## Mus musculus Znf672 (Zinc finger protein 672)

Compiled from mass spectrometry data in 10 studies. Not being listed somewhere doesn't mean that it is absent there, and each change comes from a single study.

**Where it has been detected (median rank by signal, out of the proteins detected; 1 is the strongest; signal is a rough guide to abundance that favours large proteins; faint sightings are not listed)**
  glomeruli: rank 1000 of 9700 (1 study)
  retina: rank 2700 of 5900 (2 studies, 1500 to 3900)
  glomerulus: rank 3300 of 6300 (1 study)

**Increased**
  mouse EPP2 pancreatic cancer cells with doxycycline-induced Cas9 | 50 nM rapamycin (40 h) vs DMSO in Ctu1 knockout cells | 2.4× (n=5)
  allograft tumors of mouse melanoma cells grown in C57BL/6 mice | Ndufs4 knockout vs non-targeting control | 1.5× (n=4)

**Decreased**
  primary CD4+ T cells from mice transduced with a Foxk1 vector vs primary CD4+ T cells from mice transduced with an empty vector | FOXK1 overexpression vs empty vector, non-stimulated | 1.7× (n=4)
  primary CD4+ T cells from mice transduced with an empty vector | CD3/CD28 activation for 24 h vs non-stimulated, empty vector | 1.7× (n=4)
  primary CD4+ T cells from mice transduced with an empty vector | CD3/CD28 activation for 48 h vs non-stimulated, empty vector | 1.9× (n=4)
  CD8+ T cells from wild-type mice | CD3/CD28 stimulation for 48 h vs not stimulated, Foxk1 knockout | 2.9× (n=4)

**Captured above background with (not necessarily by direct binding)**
  anti-HA pull-downs from mouse B3 pre-B cells | HA-IKZF1 wild-type pull-down vs control cells pull-down | quantified only in IKZF1 wild type (n=3)
  affinity pull-downs from cultured mouse cells | FUS pull-down vs control pull-down | quantified only in FUS bait (n=4)